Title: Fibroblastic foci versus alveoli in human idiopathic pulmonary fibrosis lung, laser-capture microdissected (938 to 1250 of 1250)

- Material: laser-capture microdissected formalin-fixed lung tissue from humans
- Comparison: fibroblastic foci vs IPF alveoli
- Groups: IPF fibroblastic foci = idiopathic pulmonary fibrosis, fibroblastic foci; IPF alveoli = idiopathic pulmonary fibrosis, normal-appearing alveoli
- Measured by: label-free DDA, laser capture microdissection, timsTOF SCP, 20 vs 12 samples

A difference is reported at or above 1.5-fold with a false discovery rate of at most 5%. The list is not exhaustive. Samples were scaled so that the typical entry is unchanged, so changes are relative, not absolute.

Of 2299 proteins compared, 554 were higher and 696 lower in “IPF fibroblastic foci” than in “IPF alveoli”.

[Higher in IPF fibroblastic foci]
Neutrophil elastase (ELANE): 1.8×, 15/20 agree; X-ray repair cross-complementing protein 6 (XRCC6): 1.8×, 19/20 agree; Drebrin (DBN1): 1.8×, 17/20 agree; Elongation factor 1-beta (EEF1B2): 1.8×, 20/20 agree; Eukaryotic translation initiation factor 3 subunit L (EIF3L): 1.8×, 18/20 agree; Ceruloplasmin (CP): 1.8×, 18/20 agree; Myotrophin (MTPN): 1.8×, 20/20 agree; Proteasome activator complex subunit 2 (PSME2): 1.8×, 20/20 agree; WD repeat-containing protein 1 (WDR1): 1.8×, 20/20 agree; Stathmin (STMN1): 1.8×, 19/20 agree.
Nck-associated protein 1 (NCKAP1): 1.8×, 17/20 agree; Nucleophosmin (NPM1): 1.8×, 20/20 agree; LIM and cysteine-rich domains protein 1 (LMCD1): 1.8×, 20/20 agree; Y-box-binding protein 1 (YBX1): 1.8×, 20/20 agree; Sideroflexin-3 (SFXN3): 1.8×, 18/20 agree; Coatomer subunit alpha (COPA): 1.8×, 20/20 agree; All-trans-retinol dehydrogenase [NAD(+)] ADH1B (ADH1B): 1.8×, 18/20 agree; Glutathione peroxidase 3 (GPX3): 1.8×, 19/20 agree; Collagen alpha-1(IV) chain (COL4A1): 1.8×, 17/20 agree; Ectonucleoside triphosphate diphosphohydrolase 1 (ENTPD1): 1.8×, 19/20 agree.
Myoferlin (MYOF): 1.8×, 18/20 agree; Eukaryotic peptide chain release factor GTP-binding subunit ERF3A (GSPT1): 1.8×, 20/20 agree; Liprin-beta-1 (PPFIBP1): 1.8×, 17/20 agree; Clathrin light chain B (CLTB): 1.8×, 20/20 agree; Heat shock 70 kDa protein 4 (HSPA4): 1.8×, 20/20 agree; Cell division control protein 42 homolog (CDC42): 1.8×, 20/20 agree; Superoxide dismutase [Cu-Zn] (SOD1): 1.8×, 18/20 agree; Clusterin (CLU): 1.7×, 14/20 agree; Transmembrane protein 43 (TMEM43): 1.7×, 20/20 agree; Integrin alpha-1 (ITGA1): 1.7×, 17/20 agree.
10 kDa heat shock protein, mitochondrial (HSPE1): 1.7×, 19/20 agree; ADP/ATP translocase 3 (SLC25A6): 1.7×, 19/20 agree; Protein transport protein Sec24B (SEC24B): 1.7×, 15/17 agree; Small ribosomal subunit protein eS1 (RPS3A): 1.7×, 20/20 agree; Large ribosomal subunit protein uL15 (RPL27A): 1.7×, 20/20 agree; Valine--tRNA ligase (VARS1): 1.7×, 20/20 agree; Eukaryotic translation initiation factor 3 subunit C (EIF3C): 1.7×, 20/20 agree; Interleukin enhancer-binding factor 3 (ILF3): 1.7×, 20/20 agree; Translationally-controlled tumor protein (TPT1): 1.7×, 19/20 agree; Cysteine-rich protein 1 (CRIP1): 1.7×, 16/20 agree.
High mobility group protein B1 (HMGB1): 1.7×, 20/20 agree; Bifunctional glutamate/proline--tRNA ligase (EPRS1): 1.7×, 20/20 agree; Arf-GAP domain and FG repeat-containing protein 1 (AGFG1): 1.7×, 16/20 agree; 14-3-3 protein theta (YWHAQ): 1.7×, 20/20 agree; Ras-related C3 botulinum toxin substrate 2 (RAC2): 1.7×, 19/20 agree; RNA-binding protein EWS (EWSR1): 1.7×, 18/20 agree; Hydroxyacyl-coenzyme A dehydrogenase, mitochondrial (HADH): 1.7×, 19/20 agree; Vesicle-fusing ATPase (NSF): 1.7×, 20/20 agree; Putative WAS protein family homolog 3 (WASH3P): 1.7×, 12/12 agree; Fatty acid-binding protein, adipocyte (FABP4): 1.7×, 18/20 agree.
Large ribosomal subunit protein eL6 (RPL6): 1.7×, 20/20 agree; Leucine--tRNA ligase, cytoplasmic (LARS1): 1.7×, 19/20 agree; Very-long-chain 3-oxoacyl-CoA reductase (HSD17B12): 1.7×, 18/20 agree; Guanylate kinase (GUK1): 1.7×, 20/20 agree; 26S proteasome non-ATPase regulatory subunit 3 (PSMD3): 1.7×, 18/20 agree; Hsp90 co-chaperone Cdc37 (CDC37): 1.7×, 20/20 agree; Endoplasmin (HSP90B1): 1.7×, 20/20 agree; Proliferation-associated protein 2G4 (PA2G4): 1.6×, 20/20 agree; Liver carboxylesterase 1 (CES1): 1.6×, 19/20 agree; ATP-binding cassette sub-family E member 1 (ABCE1): 1.6×, 19/20 agree.
NADPH oxidase 2 (CYBB): 1.6×, 16/20 agree; cAMP-dependent protein kinase type I-alpha regulatory subunit (PRKAR1A): 1.6×, 20/20 agree; Small ribosomal subunit protein eS19 (RPS19): 1.6×, 20/20 agree; DNA damage-binding protein 1 (DDB1): 1.6×, 20/20 agree; Protein transport protein Sec31A (SEC31A): 1.6×, 18/20 agree; Talin-1 (TLN1): 1.6×, 20/20 agree; Microfibrillar-associated protein 2 (MFAP2): 1.6×, 18/20 agree; Latexin (LXN): 1.6×, 19/20 agree; Reticulocalbin-1 (RCN1): 1.6×, 20/20 agree; Regulator of nonsense transcripts 1 (UPF1): 1.6×, 16/20 agree.
Myosin-9 (MYH9): 1.6×, 20/20 agree; Collagen alpha-1(XVIII) chain (COL18A1): 1.6×, 18/20 agree; Profilin-1 (PFN1): 1.6×, 20/20 agree; Guanine nucleotide-binding protein G(I)/G(S)/G(T) subunit beta-1 (GNB1): 1.6×, 20/20 agree; Alpha-aminoadipic semialdehyde dehydrogenase (ALDH7A1): 1.6×, 20/20 agree; Chromatin target of PRMT1 protein (CHTOP): 1.6×, 14/17 agree; Dynamin-like GTPase OPA1, mitochondrial (OPA1): 1.6×, 16/20 agree; Tubulin beta-2A chain (TUBB2A): 1.6×, 20/20 agree; Nucleobindin-1 (NUCB1): 1.6×, 20/20 agree; Ras-related protein R-Ras (RRAS): 1.6×, 15/20 agree.
Nucleosome assembly protein 1-like 4 (NAP1L4): 1.6×, 18/20 agree; Phosphoglycerate kinase 1 (PGK1): 1.6×, 20/20 agree; Synaptosomal-associated protein 23 (SNAP23): 1.6×, 16/19 agree; Putative RNA-binding protein Luc7-like 2 (LUC7L2): 1.6×, 19/20 agree; LIM and SH3 domain protein 1 (LASP1): 1.6×, 20/20 agree; Ras GTPase-activating-like protein IQGAP1 (IQGAP1): 1.6×, 20/20 agree; Glutaryl-CoA dehydrogenase, mitochondrial (GCDH): 1.6×, 16/19 agree; X-ray repair cross-complementing protein 5 (XRCC5): 1.6×, 19/20 agree; Ubiquitin-fold modifier 1 (UFM1): 1.5×, 14/20 agree; Inosine-5'-monophosphate dehydrogenase 2 (IMPDH2): 1.5×, 19/20 agree.
Stalled ribosome sensor GCN1 (GCN1): 1.5×, 17/19 agree; Coatomer subunit delta (ARCN1): 1.5×, 15/20 agree; Complement C3 (C3): 1.5×, 17/20 agree; Myosin light polypeptide 6 (MYL6): 1.5×, 17/20 agree; Laminin subunit gamma-1 (LAMC1): 1.5×, 17/20 agree; Lymphocyte-specific protein 1 (LSP1): 1.5×, 18/20 agree; Glutathione S-transferase omega-1 (GSTO1): 1.5×, 20/20 agree; Large ribosomal subunit protein eL28 (RPL28): 1.5×, 18/20 agree; Gelsolin (GSN): 1.5×, 19/20 agree; Large ribosomal subunit protein uL24 (RPL26): 1.5×, 18/20 agree.
Glycerol-3-phosphate dehydrogenase 1-like protein (GPD1L): 1.5×, 15/19 agree; Latent-transforming growth factor beta-binding protein 2 (LTBP2): 1.5×, 17/20 agree; GTP-binding nuclear protein Ran (RAN): 1.5×, 19/20 agree; Heterogeneous nuclear ribonucleoprotein L (HNRNPL): 1.5×, 18/20 agree.

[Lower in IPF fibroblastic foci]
Apolipoprotein L2 (APOL2): 2.1×, 17/17 agree; Guanine nucleotide exchange factor MSS4 (RABIF): 2.1×, 11/11 agree; Secretory carrier-associated membrane protein 3 (SCAMP3): 2.1×, 20/20 agree; V-type proton ATPase catalytic subunit A (ATP6V1A): 2.1×, 20/20 agree; Cytochrome c oxidase subunit 2 (MT-CO2): 2.1×, 20/20 agree; Voltage-gated hydrogen channel 1 (HVCN1): 2.1×, 20/20 agree; Tropomyosin alpha-3 chain (TPM3): 2.1×, 20/20 agree; GPI-anchor transamidase component PIGT (PIGT): 2.1×, 8/8 agree; Lamin-B2 (LMNB2): 2.1×, 20/20 agree; Agrin (AGRN): 2.1×, 18/19 agree; Tapasin (TAPBP): 2.1×, 20/20 agree; Peroxiredoxin-2 (PRDX2): 2.1×, 19/20 agree; Pleckstrin homology domain-containing family O member 2 (PLEKHO2): 2.1×, 12/13 agree; Dolichyl-diphosphooligosaccharide--protein glycosyltransferase subunit MAGT1 (MAGT1): 2.1×, 20/20 agree; Perforin-1 (PRF1): 2.1×, 13/13 agree; Dehydrogenase/reductase SDR family member 7 (DHRS7): 2.1×, 20/20 agree; Proteasome subunit beta type-10 (PSMB10): 2.1×, 19/19 agree; Golgin subfamily B member 1 (GOLGB1): 2.1×, 15/16 agree; Reticulon-3 (RTN3): 2.1×, 18/20 agree; Guanine nucleotide-binding protein G(I)/G(S)/G(O) subunit gamma-5 (GNG5): 2.1×, 8/8 agree.
Guanine nucleotide-binding protein G(i) subunit alpha-1 (GNAI1): 2×, 19/19 agree; BOS complex subunit NOMO1 (NOMO1): 2×, 12/17 agree; Dual specificity protein phosphatase 14 (DUSP14): 2×, 7/7 agree; 5'-3' exoribonuclease 2 (XRN2): 2×, 17/18 agree; Far upstream element-binding protein 1 (FUBP1): 2×, 20/20 agree; Signal recognition particle subunit SRP68 (SRP68): 2×, 19/19 agree; ATP synthase peripheral stalk subunit OSCP, mitochondrial (ATP5PO): 2×, 20/20 agree; High affinity immunoglobulin epsilon receptor subunit gamma (FCER1G): 2×, 18/20 agree; Regulator of microtubule dynamics protein 3 (RMDN3): 2×, 20/20 agree; Aminopeptidase B (RNPEP): 2×, 20/20 agree; Annexin A7 (ANXA7): 2×, 19/20 agree; N(G),N(G)-dimethylarginine dimethylaminohydrolase 1 (DDAH1): 2×, 20/20 agree; WW domain-binding protein 2 (WBP2): 2×, 14/15 agree; Programmed cell death protein 10 (PDCD10): 2×, 20/20 agree; Chronophin (PDXP): 2×, 9/9 agree; Protocadherin gamma-C4 (PCDHGC4): 2×, 16/20 agree; GTPase IMAP family member 4 (GIMAP4): 2×, 19/20 agree; ADP-ribosylhydrolase ARH3 (ADPRS): 2×, 20/20 agree; Large ribosomal subunit protein eL36 (RPL36): 2×, 16/20 agree; 26S proteasome regulatory subunit 10B (PSMC6): 2×, 20/20 agree.
Pinin (PNN): 2×, 17/17 agree; Choline-phosphate cytidylyltransferase A (PCYT1A): 2×, 18/18 agree; Charged multivesicular body protein 2b (CHMP2B): 2×, 11/11 agree; Sulfotransferase 1A1 (SULT1A1): 1.9×, 19/20 agree; Small nuclear ribonucleoprotein F (SNRPF): 1.9×, 16/16 agree; V-type proton ATPase subunit B, brain isoform (ATP6V1B2): 1.9×, 20/20 agree; Cytochrome c oxidase subunit 7A2, mitochondrial (COX7A2): 1.9×, 20/20 agree; Isochorismatase domain-containing protein 2 (ISOC2): 1.9×, 20/20 agree; Interleukin-36 gamma (IL36G): 1.9×, 17/20 agree; Ragulator complex protein LAMTOR4 (LAMTOR4): 1.9×, 20/20 agree; Annexin A2 (ANXA2): 1.9×, 20/20 agree; Phosphatidylinositol-3-phosphatase SAC1 (SACM1L): 1.9×, 20/20 agree; Acid ceramidase (ASAH1): 1.9×, 19/20 agree; Lactotransferrin (LTF): 1.9×, 17/20 agree; Reticulon-1 (RTN1): 1.9×, 10/10 agree; Delta(3,5)-Delta(2,4)-dienoyl-CoA isomerase, mitochondrial (ECH1): 1.9×, 20/20 agree; HLA class II histocompatibility antigen, DRB1 beta chain (HLA-DRB1): 1.9×, 16/20 agree; NADH dehydrogenase [ubiquinone] 1 alpha subcomplex subunit 13 (NDUFA13): 1.9×, 20/20 agree; U1 small nuclear ribonucleoprotein 70 kDa (SNRNP70): 1.9×, 19/19 agree; Cytochrome c oxidase subunit 5A, mitochondrial (COX5A): 1.9×, 20/20 agree.
N-acetyl-D-glucosamine kinase (NAGK): 1.9×, 20/20 agree; U6 snRNA-associated Sm-like protein LSm3 (LSM3): 1.9×, 20/20 agree; Dipeptidyl peptidase 1 (CTSC): 1.9×, 19/20 agree; Coiled-coil domain-containing protein 124 (CCDC124): 1.9×, 20/20 agree; Endoplasmic reticulum resident protein 29 (ERP29): 1.9×, 19/20 agree; CD2-associated protein (CD2AP): 1.9×, 17/20 agree; Adenine phosphoribosyltransferase (APRT): 1.9×, 20/20 agree; Alpha-N-acetylgalactosaminidase (NAGA): 1.9×, 20/20 agree; DNA-directed RNA polymerase II subunit RPB2 (POLR2B): 1.9×, 9/9 agree; RNA-binding protein 14 (RBM14): 1.9×, 20/20 agree; Dynein light chain roadblock-type 1 (DYNLRB1): 1.9×, 19/20 agree; Sodium/potassium-transporting ATPase subunit beta-1 (ATP1B1): 1.9×, 20/20 agree; Ras-related protein Rab-1B (RAB1B): 1.9×, 20/20 agree; Flotillin-1 (FLOT1): 1.9×, 19/20 agree; Aldehyde dehydrogenase family 16 member A1 (ALDH16A1): 1.9×, 18/18 agree; Prenylcysteine oxidase 1 (PCYOX1): 1.9×, 20/20 agree; GTP:AMP phosphotransferase AK3, mitochondrial (AK3): 1.9×, 20/20 agree; Prolyl endopeptidase (PREP): 1.8×, 13/13 agree; Protein YIF1A (YIF1A): 1.8×, 16/16 agree; Mammalian ependymin-related protein 1 (EPDR1): 1.8×, 17/17 agree.
Eukaryotic translation initiation factor 4E (EIF4E): 1.8×, 19/19 agree; Serine/arginine-rich splicing factor 1 (SRSF1): 1.8×, 20/20 agree; Engulfment and cell motility protein 1 (ELMO1): 1.8×, 19/19 agree; NADH dehydrogenase [ubiquinone] 1 beta subcomplex subunit 4 (NDUFB4): 1.8×, 20/20 agree; Aldehyde dehydrogenase, mitochondrial (ALDH2): 1.8×, 20/20 agree; NADH dehydrogenase [ubiquinone] iron-sulfur protein 3, mitochondrial (NDUFS3): 1.8×, 18/20 agree; Charged multivesicular body protein 2a (CHMP2A): 1.8×, 19/19 agree; Anamorsin (CIAPIN1): 1.8×, 17/17 agree; Spectrin beta chain, non-erythrocytic 1 (SPTBN1): 1.8×, 20/20 agree; Radixin (RDX): 1.8×, 20/20 agree; Transmembrane emp24 domain-containing protein 1 (TMED1): 1.8×, 14/15 agree; COP9 signalosome complex subunit 4 (COPS4): 1.8×, 16/18 agree; Methanethiol oxidase (SELENBP1): 1.8×, 17/20 agree; Protein canopy homolog 2 (CNPY2): 1.8×, 20/20 agree; 2-oxoglutarate dehydrogenase complex component E1 (OGDH): 1.8×, 20/20 agree; Histone H3.1 (H3C1): 1.8×, 19/20 agree; Phosphatidylinositol 5-phosphate 4-kinase type-2 beta (PIP4K2B): 1.8×, 17/17 agree; Mitochondrial 2-oxoglutarate/malate carrier protein (SLC25A11): 1.8×, 19/20 agree; Proteolipid protein 2 (PLP2): 1.8×, 20/20 agree; RelA-associated inhibitor (PPP1R13L): 1.8×, 18/19 agree.
Adenosine kinase (ADK): 1.8×, 11/12 agree; Cytoplasmic dynein 1 light intermediate chain 1 (DYNC1LI1): 1.8×, 19/19 agree; Prostaglandin E synthase (PTGES): 1.8×, 13/13 agree; ATP synthase subunit epsilon-like protein, mitochondrial (ATP5F1EP2): 1.8×, 19/20 agree; Acyl-CoA-binding protein (DBI): 1.8×, 20/20 agree; Annexin A4 (ANXA4): 1.8×, 20/20 agree; Eukaryotic translation initiation factor 3 subunit K (EIF3K): 1.8×, 16/17 agree; Heterogeneous nuclear ribonucleoproteins C1/C2 (HNRNPC): 1.8×, 20/20 agree; Emerin (EMD): 1.8×, 19/20 agree; Polyadenylate-binding protein 1 (PABPC1): 1.8×, 20/20 agree; Signal peptidase complex subunit 2 (SPCS2): 1.7×, 18/20 agree; Zinc finger CCCH-type antiviral protein 1 (ZC3HAV1): 1.7×, 19/20 agree; Fructose-1,6-bisphosphatase isozyme 2 (FBP2): 1.7×, 14/17 agree; Tubulin alpha-4A chain (TUBA4A): 1.7×, 20/20 agree; Acyl-protein thioesterase 1 (LYPLA1): 1.7×, 19/20 agree; Syntaxin-7 (STX7): 1.7×, 20/20 agree; Arfaptin-1 (ARFIP1): 1.7×, 12/12 agree; Endoplasmic reticulum aminopeptidase 1 (ERAP1): 1.7×, 20/20 agree; V-type proton ATPase 16 kDa proteolipid subunit c (ATP6V0C): 1.7×, 20/20 agree; Serine/threonine-protein phosphatase 2A 55 kDa regulatory subunit B alpha isoform (PPP2R2A): 1.7×, 18/19 agree.
Ras-related protein R-Ras2 (RRAS2): 1.7×, 7/8 agree; Reticulon-4 (RTN4): 1.7×, 20/20 agree; Palmitoyl-protein thioesterase 1 (PPT1): 1.7×, 18/19 agree; Ras-related protein Rab-8B (RAB8B): 1.7×, 16/18 agree; Unconventional myosin-Ic (MYO1C): 1.7×, 19/20 agree; Lysosomal alpha-glucosidase (GAA): 1.7×, 17/20 agree; Rabankyrin-5 (ANKFY1): 1.7×, 10/10 agree; Endonuclease domain-containing 1 protein (ENDOD1): 1.7×, 18/20 agree; EH domain-containing protein 4 (EHD4): 1.7×, 19/20 agree; Mitochondrial Rho GTPase 2 (RHOT2): 1.7×, 10/10 agree; Interleukin-18 (IL18): 1.7×, 12/13 agree; Cytosolic non-specific dipeptidase (CNDP2): 1.7×, 19/20 agree; Dipeptidyl peptidase 3 (DPP3): 1.7×, 19/20 agree; SWI/SNF-related matrix-associated actin-dependent regulator of chromatin subfamily A member 5 (SMARCA5): 1.7×, 12/13 agree; Sulfhydryl oxidase 1 (QSOX1): 1.7×, 19/20 agree; Carbonic anhydrase 1 (CA1): 1.7×, 17/20 agree; Serpin B6 (SERPINB6): 1.7×, 20/20 agree; Ezrin (EZR): 1.7×, 20/20 agree; Transmembrane glycoprotein NMB (GPNMB): 1.7×, 17/20 agree; Rab11 family-interacting protein 1 (RAB11FIP1): 1.7×, 16/19 agree.
Annexin A11 (ANXA11): 1.7×, 20/20 agree; Small ribosomal subunit protein uS2 (RPSA): 1.7×, 20/20 agree; Galactokinase (GALK1): 1.7×, 17/20 agree; Large ribosomal subunit protein eL22 (RPL22): 1.6×, 19/20 agree; Serine/arginine-rich splicing factor 7 (SRSF7): 1.6×, 16/19 agree; Tyrosine-protein phosphatase non-receptor type 6 (PTPN6): 1.6×, 20/20 agree; Translation initiation factor eIF2B subunit delta (EIF2B4): 1.6×, 17/17 agree; DnaJ homolog subfamily B member 1 (DNAJB1): 1.6×, 20/20 agree; Glucose-6-phosphate 1-dehydrogenase (G6PD): 1.6×, 20/20 agree; Anterior gradient protein 2 homolog (AGR2): 1.6×, 18/19 agree; RNA-binding protein with serine-rich domain 1 (RNPS1): 1.6×, 17/17 agree; Dehydrogenase/reductase SDR family member 7B (DHRS7B): 1.6×, 8/9 agree; Ubiquitin carboxyl-terminal hydrolase 15 (USP15): 1.6×, 17/20 agree; RNA-binding protein 39 (RBM39): 1.6×, 14/14 agree; Transcription factor A, mitochondrial (TFAM): 1.6×, 18/20 agree; Ubiquitin-conjugating enzyme E2 L3 (UBE2L3): 1.6×, 10/10 agree; Adenosine 5'-monophosphoramidase HINT2 (HINT2): 1.6×, 17/17 agree; Protein O-mannosyl-transferase TMTC3 (TMTC3): 1.6×, 12/13 agree; AP-1 complex subunit mu-1 (AP1M1): 1.6×, 17/17 agree; Dihydrolipoyllysine-residue acetyltransferase component of pyruvate dehydrogenase complex, mitochondrial (DLAT): 1.6×, 20/20 agree.
Transcriptional activator protein Pur-alpha (PURA): 1.6×, 19/20 agree; Delta(14)-sterol reductase LBR (LBR): 1.6×, 16/17 agree; Vasodilator-stimulated phosphoprotein (VASP): 1.6×, 20/20 agree; Erlin-2 (ERLIN2): 1.6×, 20/20 agree; AP-1 complex subunit gamma-1 (AP1G1): 1.6×, 11/13 agree; Steryl-sulfatase (STS): 1.6×, 19/20 agree; Single-stranded DNA-binding protein, mitochondrial (SSBP1): 1.6×, 20/20 agree; Serine/threonine-protein phosphatase PP1-beta catalytic subunit (PPP1CB): 1.6×, 20/20 agree; Thioredoxin-dependent peroxide reductase, mitochondrial (PRDX3): 1.6×, 20/20 agree; Short/branched chain specific acyl-CoA dehydrogenase, mitochondrial (ACADSB): 1.6×, 19/20 agree; Actin, cytoplasmic 2 (ACTG1): 1.6×, 18/20 agree; Trafficking protein particle complex subunit 3 (TRAPPC3): 1.6×, 18/20 agree; Enoyl-CoA delta isomerase 1, mitochondrial (ECI1): 1.6×, 19/20 agree; Estradiol 17-beta-dehydrogenase 11 (HSD17B11): 1.6×, 13/15 agree; Leukotriene A-4 hydrolase (LTA4H): 1.6×, 20/20 agree; Methylmalonate-semialdehyde/malonate-semialdehyde dehydrogenase [acylating], mitochondrial (ALDH6A1): 1.6×, 18/20 agree; Sarcoplasmic/endoplasmic reticulum calcium ATPase 3 (ATP2A3): 1.6×, 6/6 agree; Sorcin (SRI): 1.6×, 20/20 agree; Aspartate aminotransferase, cytoplasmic (GOT1): 1.6×, 19/20 agree; Lon protease homolog, mitochondrial (LONP1): 1.6×, 20/20 agree.
Cytochrome c oxidase subunit 6B1 (COX6B1): 1.6×, 18/18 agree; Splicing factor 3B subunit 3 (SF3B3): 1.6×, 20/20 agree; Small ribosomal subunit protein eS26 (RPS26): 1.6×, 20/20 agree; Caveolin-1 (CAV1): 1.6×, 15/20 agree; Peptidyl-prolyl cis-trans isomerase FKBP1A (FKBP1A): 1.6×, 20/20 agree; Serine/threonine-protein kinase Nek9 (NEK9): 1.5×, 17/18 agree; Mitochondrial inner membrane m-AAA protease component AFG3L2 (AFG3L2): 1.5×, 20/20 agree; Phospholysine phosphohistidine inorganic pyrophosphate phosphatase (LHPP): 1.5×, 17/20 agree; Beta-1-syntrophin (SNTB1): 1.5×, 16/20 agree; Actin-related protein 2/3 complex subunit 4 (ARPC4): 1.5×, 20/20 agree; Glutaminase kidney isoform, mitochondrial (GLS): 1.5×, 20/20 agree; Protein S100-P (S100P): 1.5×, 18/20 agree; Catenin alpha-1 (CTNNA1): 1.5×, 19/20 agree; Heterogeneous nuclear ribonucleoprotein M (HNRNPM): 1.5×, 19/20 agree; Plastin-2 (LCP1): 1.5×, 19/20 agree; CYFIP-related Rac1 interactor B (CYRIB): 1.5×, 20/20 agree; ERO1-like protein alpha (ERO1A): 1.5×, 17/18 agree; 14-3-3 protein gamma (YWHAG): 1.5×, 19/20 agree; EH domain-containing protein 2 (EHD2): 1.5×, 14/20 agree; Neutrophil defensin 1 (DEFA1): 1.5×, 17/20 agree.
Serine/arginine-rich splicing factor 6 (SRSF6): 1.5×, 18/20 agree; Epoxide hydrolase 1 (EPHX1): 1.5×, 16/20 agree; Low molecular weight phosphotyrosine protein phosphatase (ACP1): 1.5×, 20/20 agree; Eukaryotic translation initiation factor 3 subunit A (EIF3A): 1.5×, 17/20 agree; Gasdermin-D (GSDMD): 1.5×, 14/14 agree; Adenylate kinase isoenzyme 1 (AK1): 1.5×, 20/20 agree; Ubiquitin-like-conjugating enzyme ATG3 (ATG3): 1.5×, 20/20 agree; Isoleucine--tRNA ligase, mitochondrial (IARS2): 1.5×, 18/20 agree; ATP synthase F(1) complex subunit beta, mitochondrial (ATP5F1B): 1.5×, 20/20 agree.